**Acylcarnitines and sphingoid bases in plasma of adult male wild-type mice**

Adult male wild-type mice served as controls in a study of the Dp16 Down syndrome model. Their plasma was analysed by positive-mode LC-MS targeting acylcarnitines and the sphingoid bases sphingosine and sphinganine. Acylcarnitines shuttle fatty acids into mitochondria, and their circulating pattern mirrors fatty acid and branched-chain amino acid breakdown.

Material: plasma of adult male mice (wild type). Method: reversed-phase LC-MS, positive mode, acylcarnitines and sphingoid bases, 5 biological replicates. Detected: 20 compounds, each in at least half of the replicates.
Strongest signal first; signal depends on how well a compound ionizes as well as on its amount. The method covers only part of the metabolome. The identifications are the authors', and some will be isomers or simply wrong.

  CAR 2:0
  CAR 3:0
  CAR 4:0
  CAR 16:0
  CAR 4:0;OH
  CAR 18:2
  CAR 5:0;OH
  CAR 6:0
  CAR 20:4
  CAR 14:0
  CAR 5:0
  Sphinganine
  CAR 16:1
  CAR 14:1
  CAR 10:0
  CAR 8:0
  CAR 12:0
  Sphingosine
  CAR 10:1
  CAR 12:1

Palmitoylcarnitine (CAR 16:0) has the largest share among the long-chain species.